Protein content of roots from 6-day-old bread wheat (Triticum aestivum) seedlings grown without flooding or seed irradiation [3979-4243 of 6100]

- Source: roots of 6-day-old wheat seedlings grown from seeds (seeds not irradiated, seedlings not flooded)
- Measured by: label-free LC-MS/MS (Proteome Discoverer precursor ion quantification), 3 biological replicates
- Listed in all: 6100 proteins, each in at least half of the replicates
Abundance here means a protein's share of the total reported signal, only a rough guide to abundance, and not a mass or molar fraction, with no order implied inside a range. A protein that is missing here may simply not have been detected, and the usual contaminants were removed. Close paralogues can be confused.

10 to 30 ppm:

| Gene or accession | Protein name |
| --- | --- |
| A0A1B1QE97 | carotenoid 9,10-dioxygenase |
| A0A3B5YWT0 | Phospholipase D |
| A0A3B5YZE0 | 3-hydroxyacyl-CoA dehydrogenase |
| A0A3B5Z4E1 | Endosulphine |
| A0A3B5ZQ79 | Uncharacterized protein |
| A0A3B5ZV99 | PPPDE domain-containing protein |
| A0A3B6B146 | La protein 1 |
| A0A3B6DFG8 | Aldo_ket_red domain-containing protein |
| A0A3B6EEB5 | RNA helicase |
| A0A3B6EFN8 | Ribonuclease Z |
| A0A3B6HY81 | Peptidyl-prolyl cis-trans isomerase |
| A0A3B6ISM6 | EF-hand domain-containing protein |
| A0A3B6KB93 | Intu_longin_1 domain-containing protein |
| A0A3B6PK37 | Branched-chain-amino-acid aminotransferase-like protein 1 |
| A0A3B6RGV2 | Proteasome activator subunit 4 |
| A0A3B6SC09 | Heat shock factor binding protein |
| A0A3B6SJM1 | FAD-binding PCMH-type domain-containing protein |
| CAMPLR22A2D_LOCUS5531 | Genome assembly, chromosome: II |
| CAMPLR22A2D_LOCUS829 | 4-hydroxy-7-methoxy-3-oxo-3,4-dihydro-2H-1,4-benzoxazin-2-yl glucosidebeta-D-glucosidase |
| CAMPLR22A2D_LOCUS983 | Genome assembly, chromosome: II |
| GBP-1 | GTP-binding protein |
| GS | Glutamine synthetase |
| LOC123041385 | HVA22-like protein |
| LOC123044532 | Secretory carrier-associated membrane protein |
| LOC123046096 | Peptidase_M28 domain-containing protein |
| LOC123046627 | Uncharacterized protein |
| LOC123047021 | Peroxidase |
| LOC123047598 | Importin N-terminal domain-containing protein |
| LOC123048136 | Remorin C-terminal domain-containing protein |
| LOC123051922 | Dipeptidylpeptidase IV N-terminal domain-containing protein |
| LOC123053405 | Calmodulin-binding protein |
| LOC123059346 | Uncharacterized protein |
| LOC123060162 | Glutathione hydrolase |
| LOC123063116 | Mitochondrial import receptor subunit TOM20 |
| LOC123069924 | Carbohydrate-binding-like fold protein |
| LOC123071297 | SelT-like protein |
| LOC123072397 | Phosphotransferase |
| LOC123072891 | Tonoplast intrinsic protein |
| LOC123075634 | glutathione transferase |
| LOC123077902 | SOUL heme-binding protein |
| LOC123079422 | Uncharacterized protein |
| LOC123080930 | fructan beta-(2,1)-fructosidase |
| LOC123085113 | hydroperoxide dehydratase |
| LOC123085620 | AAA domain-containing protein |
| LOC123087946 | O-methyltransferase domain-containing protein |
| LOC123090861 | IGR domain-containing protein |
| LOC123090979 | Uncharacterized protein |
| LOC123092723 | Beta-galactosidase |
| LOC123095930 | SWI/SNF complex subunit SWI3D |
| LOC123096188 | Acetohydroxy-acid synthase small subunit |
| LOC123096283 | Aldehyde dehydrogenase |
| LOC123096621 | Uncharacterized protein |
| LOC123097517 | Ribosomal_L18e/L15P domain-containing protein |
| LOC123098798 | Protein kinase domain-containing protein |
| LOC123102818 | AP complex subunit sigma |
| LOC123103433 | GrpE protein homolog |
| LOC123105459 | Uncharacterized protein |
| LOC123105571 | non-specific serine/threonine protein kinase |
| LOC123105703 | Urease |
| LOC123105914 | Gnk2-homologous domain-containing protein |
| LOC123106032 | TYR_PHOSPHATASE_2 domain-containing protein |
| LOC123107030 | PKS_ER domain-containing protein |
| LOC123110771 | CTP synthase |
| LOC123110854 | phosphoglucomutase (alpha-D-glucose-1,6-bisphosphate-dependent) |
| LOC123113054 | UEV domain-containing protein |
| LOC123113376 | ANK_REP_REGION domain-containing protein |
| LOC123113465 | Malate dehydrogenase |
| LOC123119031 | Cell Division Protein AAA ATPase family |
| LOC123120539 | Protein transport protein Sec61 subunit beta |
| LOC123120720 | Cellulose synthase |
| LOC123125935 | BOWMAN_BIRK domain-containing protein |
| LOC123126052 | Uncharacterized protein |
| LOC123127602 | Uncharacterized protein |
| LOC123128377 | CULLIN_2 domain-containing protein |
| LOC123129365 | PlsC domain-containing protein |
| LOC123130865 | Hydroxyproline O-arabinosyltransferase-like domain-containing protein |
| LOC123137400 | BHLH domain-containing protein |
| LOC123144062 | Uncharacterized protein |
| LOC123144335 | Coatomer subunit beta' |
| LOC123147777 | Endoplasmic reticulum transmembrane protein |
| LOC123150971 | Caffeoyl-CoA O-methyltransferase |
| LOC123151596 | Uncharacterized protein |
| LOC123152503 | Benzyl alcohol O-benzoyltransferase |
| LOC123155954 | Glutamate-1-semialdehyde 2,1-aminomutase |
| LOC123157243 | Fe2OG dioxygenase domain-containing protein |
| LOC123159828 | Signal recognition particle receptor subunit beta |
| LOC123163456 | Zerumbone synthase |
| LOC123164931 | Uncharacterized protein |
| LOC123165276 | Cnd3 domain-containing protein |
| LOC123165343 | Tyrosine--tRNA ligase |
| LOC123166534 | Prephenate/arogenate dehydrogenase domain-containing protein |
| LOC123167243 | Bet_v_1 domain-containing protein |
| LOC123167415 | CAF17 C-terminal domain-containing protein |
| LOC123167430 | C2 domain-containing protein |
| LOC123167514 | 3-hydroxyisobutyryl-CoA hydrolase |
| LOC123167754 | CBFD_NFYB_HMF domain-containing protein |
| LOC123181352 | Mitochondrial import inner membrane translocase subunit TIM23 |
| LOC123181585 | Lactamase_B domain-containing protein |
| LOC123182335 | Omp85 domain-containing protein |
| LOC123187069 | S5A_REDUCTASE domain-containing protein |
| LOC543487 | Phosphoglycerate mutase (2,3-diphosphoglycerate-independent) |
| PRP | Pathogenesis-related protein |
| SF | BZiP-like trancription factor |
| TaBx6-1 | 2-oxoglutarate-dependent dioxygenase |
| TPC1 | Two pore calcium channel protein 1 |
| TRAES_3BF037600010CFD_c1 | Mitochondrial glycoprotein |
| TRAES_3BF151600050CFD_c1 | AICAR transformylase |
| TRAES_3BF154700050CFD_c1 | Glycosyltransferase |
| TRAES_3BF159000020CFD_c1 | Nuclear pore complex protein Nup85 |

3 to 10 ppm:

| Gene | Description |
| --- | --- |
| A0A3B5XW23 | Kinesin-like protein |
| A0A3B5ZSU3 | Glyoxalase I |
| A0A3B6DPL3 | Peroxidase |
| A0A3B6FPU5 | DEAD-box ATP-dependent RNA helicase, putative |
| A0A3B6FU44 | Nuclear proteasome inhibitor UBLCP1 |
| A0A3B6I0T1 | TPR_REGION domain-containing protein |
| A0A3B6JIF5 | Uncharacterized protein |
| A0A3B6LRT1 | Uncharacterized protein |
| A0A3B6MPG9 | E1 ubiquitin-activating enzyme |
| A0A3B6NRK1 | Cytosolic Fe-S cluster assembly factor NBP35 |
| A0A3B6TB55 | Nucleolar GTP-binding protein 1 |
| A0A3B6THS6 | Selenoprotein O |
| A0A3B6TTV5 | DUF7906 domain-containing protein |
| A0A3B6TW45 | Uncharacterized protein |
| CAMPLR22A2D_LOCUS2334 | Genome assembly, chromosome: II |
| CAMPLR22A2D_LOCUS2536 | Genome assembly, chromosome: II |
| CAMPLR22A2D_LOCUS2685 | Genome assembly, chromosome: II |
| CAMPLR22A2D_LOCUS3007 | Peroxidase |
| CAMPLR22A2D_LOCUS311 | Adenylate kinase |
| CAMPLR22A2D_LOCUS3235 | Genome assembly, chromosome: II |
| CAMPLR22A2D_LOCUS3413 | Mitochondrial inner membrane protease ATP23 |
| CAMPLR22A2D_LOCUS4219 | SKP1-like protein |
| CAMPLR22A2D_LOCUS5422 | UBX domain-containing protein |
| gt43 | Glycosyltransferases |
| KATNA1 | Katanin p60 ATPase-containing subunit A1 |
| LOC123040643 | Peroxidase |
| LOC123043954 | NAB domain-containing protein |
| LOC123043956 | BSD domain-containing protein |
| LOC123044409 | DUF6598 domain-containing protein |
| LOC123044704 | Uncharacterized protein |
| LOC123046413 | BP28CT domain-containing protein |
| LOC123046888 | Epimerase domain-containing protein |
| LOC123051068 | Fe2OG dioxygenase domain-containing protein |
| LOC123054050 | SH3 domain-containing protein |
| LOC123054826 | Uncharacterized protein |
| LOC123057515 | Peptidase_S9 domain-containing protein |
| LOC123057845 | Sec23/Sec24 trunk domain-containing protein |
| LOC123058073 | Abhydrolase_3 domain-containing protein |
| LOC123059957 | Aspergillus nuclease S(1) |
| LOC123062261 | Ferroxidase |
| LOC123063225 | Carboxypeptidase |
| LOC123076755 | Glycosyltransferase |
| LOC123076882 | Bowman-Birk serine protease inhibitors family domain-containing protein |
| LOC123079450 | DNA-(apurinic or apyrimidinic site) endonuclease |
| LOC123085381 | Uncharacterized protein |
| LOC123085618 | Laccase |
| LOC123085826 | DEK C-terminal domain-containing protein |
| LOC123086832 | SERPIN domain-containing protein |
| LOC123087494 | CBS domain-containing protein |
| LOC123088295 | Oligopeptide transporter 7 |
| LOC123091303 | C2 domain-containing protein |
| LOC123091840 | DEK_C domain-containing protein |
| LOC123092316 | Adenylosuccinate lyase |
| LOC123092513 | Hydroxyisourate hydrolase |
| LOC123093875 | Acid phosphatase |
| LOC123094083 | Alanine--tRNA ligase |
| LOC123095158 | FAD_binding_3 domain-containing protein |
| LOC123095791 | Pescadillo homolog |
| LOC123095797 | Lipoxygenase |
| LOC123096018 | Uncharacterized protein |
| LOC123096021 | Ribosomal protein L7/L12 C-terminal domain-containing protein |
| LOC123097279 | PHB domain-containing protein |
| LOC123097494 | AB hydrolase-1 domain-containing protein |
| LOC123097657 | GPN-loop GTPase |
| LOC123097663 | Phytochrome |
| LOC123098150 | Coatomer subunit gamma |
| LOC123098763 | Potassium transporter |
| LOC123103165 | Mannan endo-1,4-beta-mannosidase |
| LOC123103766 | ethanolamine kinase |
| LOC123103902 | Legumain prodomain domain-containing protein |
| LOC123104169 | C2 domain-containing protein |
| LOC123104667 | MaoC-like domain-containing protein |
| LOC123105287 | Actin-related protein 7 |
| LOC123105862 | Beta-hexosaminidase |
| LOC123108988 | Uncharacterized protein |
| LOC123111014 | Dihydrolipoamide acetyltransferase component of pyruvate dehydrogenase complex |
| LOC123111498 | CCR4-NOT transcription complex subunit 10 |
| LOC123111615 | Ras-related protein RGP1 |
| LOC123112287 | HATPase_c domain-containing protein |
| LOC123112715 | Reticulon-like protein |
| LOC123112801 | Cytochrome P450 |
| LOC123113395 | Protein kinase domain-containing protein |
| LOC123113720 | H15 domain-containing protein |
| LOC123119079 | SHSP domain-containing protein |
| LOC123119474 | Aldo_ket_red domain-containing protein |
| LOC123119825 | Metalloenzyme domain-containing protein |
| LOC123120413 | V-type proton ATPase subunit S1/VOA1 transmembrane domain-containing protein |
| LOC123121467 | TPT domain-containing protein |
| LOC123122180 | Uncharacterized protein |
| LOC123122714 | GCK domain-containing protein |
| LOC123122850 | Trafficking protein particle complex subunit 13 |
| LOC123122913 | Cytochrome P450 |
| LOC123123103 | C3HC-type domain-containing protein |
| LOC123123246 | Uncharacterized protein |
| LOC123123837 | Glutathione S-transferase |
| LOC123126217 | VHS domain-containing protein |
| LOC123127680 | PPR_long domain-containing protein |
| LOC123128374 | HVA22-like protein |
| LOC123131844 | GST C-terminal domain-containing protein |
| LOC123132250 | Protein kinase domain-containing protein |
| LOC123132581 | J domain-containing protein |
| LOC123135744 | Uncharacterized protein |
| LOC123138106 | W2 domain-containing protein |
| LOC123138821 | Usp domain-containing protein |
| LOC123139950 | Ubiquitin carboxyl-terminal hydrolase |
| LOC123140153 | DUF760 domain-containing protein |
| LOC123141207 | Glycosyltransferase |
| LOC123142164 | Uncharacterized protein |
| LOC123142254 | Uncharacterized protein |
| LOC123142812 | Histone-lysine N-methyltransferase |
| LOC123143067 | Polygalacturonase |
| LOC123144270 | CASP-like protein |
| LOC123144855 | Fe2OG dioxygenase domain-containing protein |
| LOC123145713 | Seryl-tRNA synthetase |
| LOC123145888 | C2 NT-type domain-containing protein |
| LOC123146385 | RING-type E3 ubiquitin transferase |
| LOC123148987 | DUF642 domain-containing protein |
| LOC123149475 | aldehyde oxidase |
| LOC123154835 | CS domain-containing protein |
| LOC123155625 | DNA-directed RNA polymerase subunit |
| LOC123156255 | RRM domain-containing protein |
| LOC123156930 | Uncharacterized protein |
| LOC123157116 | Tryptophan synthase |
| LOC123158434 | Fe2OG dioxygenase domain-containing protein |
| LOC123161507 | Catalase |
| LOC123161762 | Peroxidase |
| LOC123162316 | Kinesin motor domain-containing protein |
| LOC123162416 | Malvidin galactosylase UGT88C3 |
| LOC123164256 | Chitinase |
| LOC123165617 | NAD(P)-bd_dom domain-containing protein |
| LOC123166060 | Nudix hydrolase domain-containing protein |
| LOC123167934 | Ferredoxin-like protein |
| LOC123168527 | Uncharacterized protein |
| LOC123179858 | acetylserotonin O-methyltransferase |
| LOC123180708 | Heat shock 70 kDa protein 14 |
| LOC123180985 | Pre-mRNA-processing factor 19 |
| LOC123181066 | EF-hand domain-containing protein |
| LOC123181510 | ADP-ribosylation factor |
| LOC123181902 | Citrulline--aspartate ligase |
| LOC123182095 | Phospholipase A1 |
| LOC123182226 | PRA1 family protein |
| LOC123182925 | Serine/threonine-protein phosphatase |
| LOC123187076 | C3H1-type domain-containing protein |
| LOC123187505 | Acyl-CoA dehydrogenase family member 11 |
| LOC123187867 | Nudix hydrolase domain-containing protein |
| LOC123188109 | 5-formyltetrahydrofolate cyclo-ligase |
| LOC123189568 | Elongator complex protein 3 |
| LOC123189609 | Ribosome-recycling factor, chloroplastic |
| PR4B | Wheatwin-2 |
| SnRK2.4 | SNF1-type serine-threonine protein kinase |
| TRAES_3BF016200170CFD_c1 | HABP4_PAI-RBP1 domain-containing protein |
| TRAES_3BF080100160CFD_c1 | Actin-related protein 2 |
| TRAES_3BF092700020CFD_c1 | (bread wheat) hypothetical protein |
| TRAES_3BF093000020CFD_c1 | S-adenosylmethionine synthase |
| TRAES_3BF098500060CFD_c1 | HTH cro/C1-type domain-containing protein |
| WSSI-2 | Starch synthase 1, chloroplastic/amyloplastic |